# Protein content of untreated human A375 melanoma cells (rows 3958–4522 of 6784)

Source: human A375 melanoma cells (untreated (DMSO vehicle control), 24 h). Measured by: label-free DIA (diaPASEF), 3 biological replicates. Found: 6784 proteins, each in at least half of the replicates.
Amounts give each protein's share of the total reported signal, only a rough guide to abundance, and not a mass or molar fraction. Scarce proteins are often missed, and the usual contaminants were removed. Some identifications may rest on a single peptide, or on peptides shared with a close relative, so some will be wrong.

3958. FAHD1: 29 ppm
3959. BIN3: 29 ppm
3960. AHR: 29 ppm
3961. ADPGK: 29 ppm
3962. CPNE8: 29 ppm
3963. RAB3GAP1: 29 ppm
3964. POGLUT2: 29 ppm
3965. FEZ2: 29 ppm
3966. AAMDC: 29 ppm
3967. MCEE: 29 ppm
3968. POLR3C: 29 ppm
3969. ELMO1: 29 ppm
3970. RAP1GDS1: 29 ppm
3971. TUSC1: 29 ppm
3972. ATP2B1: 29 ppm
3973. ZNF581: 29 ppm
3974. SRGAP2: 29 ppm
3975. ATG4B: 29 ppm
3976. SLBP: 29 ppm
3977. CCDC51: 29 ppm
3978. PABIR1: 29 ppm
3979. DHX36: 29 ppm
3980. AASS: 29 ppm
3981. EPHX1: 29 ppm
3982. SLC25A22: 29 ppm
3983. AKAP1: 29 ppm
3984. HACD3: 29 ppm
3985. PLK1: 29 ppm
3986. CLASP2: 29 ppm
3987. TATDN1: 29 ppm
3988. MYH14: 29 ppm
3989. THEMIS: 29 ppm
3990. TOE1: 29 ppm
3991. UFL1: 29 ppm
3992. DOCK5: 29 ppm
3993. SUPT7L: 29 ppm
3994. PPP2R5D: 29 ppm
3995. MKRN2: 29 ppm
3996. PRPS2: 29 ppm
3997. DCBLD2: 29 ppm
3998. ATF7: 29 ppm
3999. FOXJ2: 29 ppm
4000. RING1: 29 ppm
4001. NEXN: 29 ppm
4002. GNG4: 29 ppm
4003. NUDT16L1: 29 ppm
4004. MED17: 29 ppm
4005. PIK3R4: 29 ppm
4006. ACYP2: 29 ppm
4007. ANAPC7: 29 ppm
4008. QSER1: 29 ppm
4009. ISOC1: 29 ppm
4010. PRKCD: 29 ppm
4011. GINS2: 29 ppm
4012. CLASRP: 29 ppm
4013. FNBP1: 29 ppm
4014. CTHRC1: 29 ppm
4015. SLC25A10: 28 ppm
4016. ARHGAP12: 28 ppm
4017. FAM114A1: 28 ppm
4018. MRPL55: 28 ppm
4019. INTS4: 28 ppm
4020. ARHGAP17: 28 ppm
4021. PCDH1: 28 ppm
4022. MRPS34: 28 ppm
4023. NCAPG2: 28 ppm
4024. ERCC5: 28 ppm
4025. ING4: 28 ppm
4026. IKBKE: 28 ppm
4027. FSTL1: 28 ppm
4028. POLD4: 28 ppm
4029. CCDC117: 28 ppm
4030. AHDC1: 28 ppm
4031. SKA2: 28 ppm
4032. NOC4L: 28 ppm
4033. TIMM22: 28 ppm
4034. MRPS2: 28 ppm
4035. MED11: 28 ppm
4036. ZCCHC4: 28 ppm
4037. TAGLN3: 28 ppm
4038. RANBP9: 28 ppm
4039. MT-ATP6: 28 ppm
4040. MTCH1: 28 ppm
4041. DNAJC5: 28 ppm
4042. P4HA2: 28 ppm
4043. VTI1A: 28 ppm
4044. RAB11FIP1: 28 ppm
4045. WDR48: 28 ppm
4046. ELOVL1: 28 ppm
4047. PODXL: 28 ppm
4048. NAE1: 28 ppm
4049. IBA57: 28 ppm
4050. PCYT2: 28 ppm
4051. CDC27: 28 ppm
4052. EP400P1: 28 ppm
4053. SFT2D3: 28 ppm
4054. COPS7A: 28 ppm
4055. PPM1A: 28 ppm
4056. FBXO7: 28 ppm
4057. C19orf53: 28 ppm
4058. BNIP1: 28 ppm
4059. NRP2: 28 ppm
4060. ASB9: 28 ppm
4061. DHX29: 28 ppm
4062. GUSB: 28 ppm
4063. MARCHF5: 28 ppm
4064. ZHX3: 28 ppm
4065. ZBTB8OS: 28 ppm, found in 2 of 3
4066. PTS: 28 ppm
4067. POLR3A: 28 ppm
4068. ZFC3H1: 28 ppm
4069. CSNK1E: 28 ppm
4070. CSPP1: 28 ppm
4071. SH3D19: 28 ppm
4072. CAP2: 28 ppm
4073. ZFP36L1: 28 ppm
4074. NSUN6: 28 ppm
4075. KATNAL1: 28 ppm
4076. FGFR1OP2: 28 ppm
4077. KAZN: 28 ppm
4078. PCBD1: 28 ppm
4079. HOXC8: 28 ppm
4080. HECTD1: 28 ppm
4081. DHRS11: 28 ppm
4082. RBM5: 28 ppm
4083. HEXA: 28 ppm
4084. THG1L: 28 ppm
4085. AKT3: 28 ppm
4086. SMPD4: 28 ppm
4087. BABAM1: 28 ppm
4088. MED20: 28 ppm
4089. ADAT2: 28 ppm
4090. ARFGEF1: 28 ppm
4091. NIPSNAP2: 28 ppm
4092. INTS14: 28 ppm
4093. PIGK: 28 ppm
4094. CCDC91: 28 ppm
4095. POGK: 27 ppm
4096. ILVBL: 27 ppm
4097. ACBD7: 27 ppm
4098. NAA30: 27 ppm
4099. AJUBA: 27 ppm
4100. SS18L2: 27 ppm
4101. ASCC2: 27 ppm
4102. TTI2: 27 ppm
4103. DNLZ: 27 ppm
4104. MRPL33: 27 ppm
4105. ZNF850: 27 ppm
4106. BAG4: 27 ppm
4107. EHD3: 27 ppm
4108. AAK1: 27 ppm
4109. TUSC3: 27 ppm
4110. DOCK7: 27 ppm
4111. SIL1: 27 ppm
4112. TONSL: 27 ppm
4113. CRACD: 27 ppm
4114. DPH2: 27 ppm
4115. INTS12: 27 ppm
4116. NRAS: 27 ppm
4117. ARMC8: 27 ppm
4118. PAXBP1: 27 ppm
4119. MRM1: 27 ppm
4120. CDC16: 27 ppm
4121. PAK1IP1: 27 ppm
4122. SSBP4: 27 ppm
4123. WAPL: 27 ppm
4124. KIFC1: 27 ppm
4125. KDM1A: 27 ppm
4126. GLB1: 27 ppm
4127. MED28: 27 ppm
4128. AZI2: 27 ppm
4129. UBASH3B: 27 ppm
4130. RBPJ: 27 ppm
4131. ABT1: 27 ppm
4132. Q6ZSR9 – Uncharacterized protein FLJ45252: 27 ppm
4133. GCC2: 27 ppm
4134. MMUT: 27 ppm
4135. CAMK2G: 27 ppm
4136. PIBF1: 27 ppm
4137. RNASE10: 27 ppm
4138. ATF1: 27 ppm
4139. ANKLE2: 27 ppm
4140. TESC: 27 ppm
4141. SPATA16: 27 ppm
4142. AGPAT5: 27 ppm
4143. TBK1: 27 ppm
4144. THOC5: 27 ppm
4145. POLE: 27 ppm
4146. NSD2: 27 ppm
4147. NSMCE1: 27 ppm
4148. ZNF687: 27 ppm
4149. PLOD2: 27 ppm
4150. ATP6AP2: 27 ppm
4151. MRPL10: 27 ppm
4152. NT5C3A: 27 ppm
4153. MGA: 27 ppm
4154. FAM91A1: 27 ppm
4155. NCLN: 26 ppm
4156. CLK3: 26 ppm
4157. ANAPC1: 26 ppm
4158. GPAA1: 26 ppm
4159. PDCD2L: 26 ppm
4160. HSD17B7: 26 ppm
4161. CEP43: 26 ppm
4162. PTPN9: 26 ppm
4163. SUN2: 26 ppm
4164. TIMM17B: 26 ppm
4165. TMX3: 26 ppm
4166. NT5DC2: 26 ppm
4167. GTF3C3: 26 ppm
4168. PHKB: 26 ppm
4169. RMDN3: 26 ppm
4170. VPS36: 26 ppm
4171. NDC1: 26 ppm
4172. FIBP: 26 ppm
4173. TFB1M: 26 ppm
4174. ANAPC2: 26 ppm
4175. KIAA1191: 26 ppm
4176. VTI1B: 26 ppm
4177. IGF1R: 26 ppm
4178. PSMG2: 26 ppm
4179. TERF2: 26 ppm
4180. KLHDC4: 26 ppm
4181. TRMT2A: 26 ppm
4182. KANK2: 26 ppm
4183. PCYT1A: 26 ppm
4184. GNB2: 26 ppm
4185. RPUSD2: 26 ppm
4186. OVCA2: 26 ppm
4187. CDCA2: 26 ppm
4188. LIN37: 26 ppm
4189. CYSTM1: 26 ppm
4190. SELENOH: 26 ppm
4191. DCAKD: 26 ppm, found in 2 of 3
4192. IFT43: 26 ppm
4193. RABGGTB: 26 ppm
4194. UPF3A: 26 ppm
4195. POLB: 26 ppm
4196. SUCLA2: 26 ppm
4197. ARL8B: 26 ppm
4198. POP4: 26 ppm
4199. MBIP: 26 ppm
4200. ITSN2: 26 ppm
4201. DDX52: 26 ppm
4202. PCGF6: 26 ppm
4203. VPS33A: 26 ppm
4204. XPNPEP3: 26 ppm
4205. PUS3: 26 ppm
4206. UPF2: 26 ppm
4207. GGH: 26 ppm
4208. ZCCHC3: 26 ppm
4209. SH3BP1: 26 ppm
4210. SLC5A3: 26 ppm
4211. HIKESHI: 26 ppm
4212. VPS53: 26 ppm
4213. TMEM245: 26 ppm
4214. POLR3B: 26 ppm
4215. IL6ST: 26 ppm
4216. EXOC4: 26 ppm
4217. RIOK2: 26 ppm
4218. HS1BP3: 26 ppm
4219. NSUN4: 26 ppm
4220. FERMT1: 26 ppm
4221. MTMR14: 26 ppm
4222. NCK1: 26 ppm
4223. RAB32: 26 ppm
4224. ARHGAP32: 26 ppm
4225. AFG2B: 26 ppm
4226. UFSP2: 26 ppm
4227. WASHC4: 26 ppm
4228. RMC1: 26 ppm
4229. BRCC3: 26 ppm
4230. NSD3: 26 ppm
4231. CNOT4: 26 ppm
4232. GPBP1: 26 ppm
4233. TXNL4A: 26 ppm
4234. HMCES: 26 ppm
4235. ANKRD28: 26 ppm
4236. CHSY1: 26 ppm
4237. PTGES2: 26 ppm
4238. NEPRO: 26 ppm
4239. AMPD2: 25 ppm
4240. LPCAT2: 25 ppm
4241. SEC23A: 25 ppm
4242. LLGL1: 25 ppm
4243. ALG1: 25 ppm
4244. EIF4ENIF1: 25 ppm
4245. BAP1: 25 ppm
4246. GEMIN7: 25 ppm
4247. TRIM13: 25 ppm
4248. TLE5: 25 ppm
4249. GABARAPL1: 25 ppm
4250. MVK: 25 ppm
4251. COG4: 25 ppm
4252. AMOTL2: 25 ppm
4253. RPS6KA1: 25 ppm
4254. PHLDB1: 25 ppm
4255. RNF2: 25 ppm
4256. LZTS2: 25 ppm
4257. CHEK2: 25 ppm, found in 2 of 3
4258. LMO7: 25 ppm
4259. EID2: 25 ppm
4260. PKN1: 25 ppm
4261. DUS2: 25 ppm
4262. CXorf38: 25 ppm
4263. HTRA2: 25 ppm
4264. ZNF512: 25 ppm
4265. STX10: 25 ppm
4266. GMDS: 25 ppm
4267. PAPOLA: 25 ppm
4268. LARS2: 25 ppm
4269. ANKFY1: 25 ppm
4270. ZC3HC1: 25 ppm
4271. THAP12: 25 ppm
4272. SENP3: 25 ppm
4273. KIFBP: 25 ppm
4274. TNFRSF21: 25 ppm
4275. NDUFAF4: 25 ppm
4276. ZNHIT3: 25 ppm
4277. KAT8: 25 ppm
4278. SPCS1: 25 ppm
4279. BCL2L13: 25 ppm
4280. ACBD5: 25 ppm
4281. MOCOS: 25 ppm
4282. TSC22D3: 25 ppm
4283. NVL: 25 ppm
4284. CHMP6: 25 ppm
4285. INTS2: 25 ppm
4286. SUMF1: 25 ppm
4287. CHUK: 25 ppm
4288. HMOX1: 25 ppm
4289. FRYL: 25 ppm
4290. ASB6: 25 ppm
4291. DLX1: 25 ppm
4292. ADAM15: 25 ppm
4293. POTEF: 25 ppm
4294. ZNRF2: 25 ppm
4295. KIAA1549: 25 ppm
4296. CDC25C: 25 ppm
4297. CMBL: 25 ppm
4298. MED14: 25 ppm
4299. MRPS12: 25 ppm
4300. USP19: 25 ppm
4301. CHD7: 25 ppm
4302. DNAJB12: 25 ppm
4303. DHX33: 25 ppm
4304. VAC14: 25 ppm
4305. BTBD9: 25 ppm
4306. NUTF2: 25 ppm
4307. DOCK8: 25 ppm
4308. RABL6: 25 ppm
4309. NCOA4: 25 ppm
4310. FBXL18: 25 ppm
4311. BLOC1S6: 25 ppm
4312. AAAS: 25 ppm
4313. HAUS4: 25 ppm
4314. DDX59: 25 ppm
4315. SMG5: 25 ppm
4316. KIAA2013: 25 ppm
4317. PREPL: 25 ppm
4318. RIOX1: 25 ppm
4319. DCTN4: 25 ppm
4320. ZNF740: 25 ppm
4321. METTL14: 25 ppm
4322. DUSP12: 25 ppm
4323. SKIC2: 24 ppm
4324. ATP6V0A2: 24 ppm
4325. CLCC1: 24 ppm
4326. CHAF1B: 24 ppm
4327. TRAPPC9: 24 ppm
4328. RIOX2: 24 ppm
4329. CKAP2L: 24 ppm
4330. SCPEP1: 24 ppm
4331. DNMBP: 24 ppm
4332. C1orf50: 24 ppm
4333. LSM2: 24 ppm
4334. GPD1L: 24 ppm
4335. CCDC28A: 24 ppm
4336. XPO5: 24 ppm
4337. OTULIN: 24 ppm
4338. FERMT2: 24 ppm
4339. ZMPSTE24: 24 ppm
4340. GDE1: 24 ppm
4341. TRIM24: 24 ppm
4342. CDH13: 24 ppm
4343. RBBP5: 24 ppm
4344. DPY19L1: 24 ppm
4345. DSN1: 24 ppm
4346. KIF1B: 24 ppm
4347. TLE1: 24 ppm
4348. VPS51: 24 ppm
4349. ERF: 24 ppm
4350. FAM234B: 24 ppm
4351. CORO7: 24 ppm
4352. ZNF385A: 24 ppm
4353. RAB8A: 24 ppm
4354. RAD51: 24 ppm
4355. TRIM11: 24 ppm
4356. ERCC1: 24 ppm
4357. ATG7: 24 ppm
4358. CTH: 24 ppm
4359. PRPSAP1: 24 ppm
4360. KDM3B: 24 ppm
4361. METTL16: 24 ppm
4362. SLC12A4: 24 ppm
4363. ZFPL1: 24 ppm
4364. DNAJB4: 24 ppm
4365. NDUFA11: 24 ppm
4366. PTK2: 24 ppm
4367. TMEM201: 24 ppm
4368. ERCC4: 24 ppm
4369. PEX5: 24 ppm
4370. PTGDS: 24 ppm, found in 2 of 3
4371. CDKN1C: 24 ppm
4372. TELO2: 24 ppm
4373. LYRM2: 24 ppm
4374. TIMP1: 24 ppm
4375. GLT8D1: 24 ppm
4376. CDC37L1: 24 ppm
4377. PRRC1: 24 ppm
4378. AKR1E2: 24 ppm
4379. CYP20A1: 24 ppm
4380. C1GALT1: 24 ppm
4381. EMC3: 24 ppm
4382. ANKRD50: 24 ppm
4383. CHD8: 24 ppm
4384. RIN1: 24 ppm
4385. TADA2B: 24 ppm
4386. YIPF5: 24 ppm
4387. LMBRD2: 24 ppm, found in 2 of 3
4388. WIPI2: 24 ppm
4389. MTFR1: 24 ppm
4390. NCOA7: 24 ppm
4391. TMUB1: 24 ppm
4392. BLOC1S1: 24 ppm
4393. CERT1: 24 ppm
4394. EHMT2: 24 ppm
4395. MACF1: 24 ppm
4396. VKORC1L1: 24 ppm
4397. NMI: 24 ppm
4398. HLF: 24 ppm
4399. PAK6: 23 ppm
4400. PAG1: 23 ppm
4401. TAF5: 23 ppm
4402. METTL3: 23 ppm
4403. GPSM1: 23 ppm
4404. DOCK4: 23 ppm
4405. MT-ND3: 23 ppm
4406. LIN28B: 23 ppm
4407. CCN1: 23 ppm
4408. Mgu: 23 ppm
4409. SPTBN2: 23 ppm
4410. PAX3: 23 ppm
4411. SCO2: 23 ppm
4412. NFIC: 23 ppm
4413. STARD3NL: 23 ppm
4414. R3HDM2: 23 ppm
4415. FAM114A2: 23 ppm
4416. MBD4: 23 ppm
4417. IFNGR1: 23 ppm
4418. PNPLA6: 23 ppm
4419. FRA10AC1: 23 ppm
4420. PLPP6: 23 ppm
4421. INO80B: 23 ppm
4422. MAST2: 23 ppm
4423. VAV2: 23 ppm
4424. CTDP1: 23 ppm
4425. UAP1L1: 23 ppm
4426. PI4KB: 23 ppm
4427. DYNC2H1: 23 ppm
4428. MIA2: 23 ppm
4429. TRMT1L: 23 ppm
4430. PRKACA: 23 ppm
4431. CIAO2B: 23 ppm
4432. MTMR9: 23 ppm
4433. MRPS17: 23 ppm
4434. NPRL3: 23 ppm
4435. PDCD2: 23 ppm
4436. LRIG1: 23 ppm
4437. PTK7: 23 ppm
4438. GNAO1: 23 ppm
4439. MICAL3: 23 ppm
4440. AKIRIN2: 23 ppm
4441. BPTF: 23 ppm
4442. MYO9B: 23 ppm
4443. PHF20L1: 23 ppm
4444. TGIF1: 23 ppm
4445. MTIF3: 23 ppm
4446. PGM3: 23 ppm
4447. ADAP2: 23 ppm
4448. HEATR5B: 23 ppm
4449. MYO6: 23 ppm
4450. RUNX3: 23 ppm
4451. CNOT10: 23 ppm
4452. RABEPK: 23 ppm
4453. KDM5B: 23 ppm
4454. PYROXD1: 23 ppm
4455. ABL1: 23 ppm
4456. KIDINS220: 23 ppm
4457. GINS1: 23 ppm
4458. RBM4B: 23 ppm
4459. ARHGEF26: 23 ppm
4460. NUDT13: 23 ppm
4461. EML2: 23 ppm
4462. TWSG1: 23 ppm
4463. EXOSC7: 23 ppm
4464. MEGF9: 23 ppm
4465. ALDH5A1: 23 ppm
4466. WDR91: 23 ppm
4467. CBLB: 23 ppm
4468. ITGA4: 23 ppm
4469. ATG13: 23 ppm
4470. ASCC3: 23 ppm
4471. QPCTL: 23 ppm, found in 2 of 3
4472. RPS6KB2: 23 ppm
4473. TNPO2: 23 ppm
4474. MEIS1: 23 ppm, found in 2 of 3
4475. CHPF: 23 ppm
4476. EIF2B5: 23 ppm
4477. BNIP2: 23 ppm
4478. ODR4: 22 ppm
4479. RNF4: 22 ppm
4480. INTS9: 22 ppm
4481. HLA-DPA1: 22 ppm
4482. ABL2: 22 ppm
4483. UBL5: 22 ppm
4484. SPTLC2: 22 ppm
4485. WASF1: 22 ppm
4486. EHHADH: 22 ppm
4487. SPAG1: 22 ppm
4488. OSM: 22 ppm, found in 2 of 3
4489. UBA52: 22 ppm, found in 2 of 3
4490. RPP38: 22 ppm
4491. HAUS1: 22 ppm
4492. CHD1L: 22 ppm
4493. KMT2E: 22 ppm, found in 2 of 3
4494. GAA: 22 ppm
4495. METTL26: 22 ppm
4496. CEP20: 22 ppm
4497. DBR1: 22 ppm
4498. GGPS1: 22 ppm
4499. TAF3: 22 ppm
4500. CCDC22: 22 ppm
4501. PPIL2: 22 ppm
4502. ZFYVE16: 22 ppm
4503. SIRT1: 22 ppm
4504. NCKAP5L: 22 ppm
4505. ZFTRAF1: 22 ppm
4506. USP42: 22 ppm
4507. LAPTM4A: 22 ppm
4508. TNPO3: 22 ppm
4509. MAIP1: 22 ppm, found in 2 of 3
4510. TMEM63A: 22 ppm
4511. CMTR1: 22 ppm
4512. FAM98A: 22 ppm
4513. GJC1: 22 ppm
4514. MED18: 22 ppm
4515. TRIP4: 22 ppm
4516. COG6: 22 ppm
4517. DMXL2: 22 ppm
4518. SEMA7A: 22 ppm
4519. IMP4: 22 ppm
4520. XPO4: 22 ppm
4521. CASK: 22 ppm
4522. PNKD: 22 ppm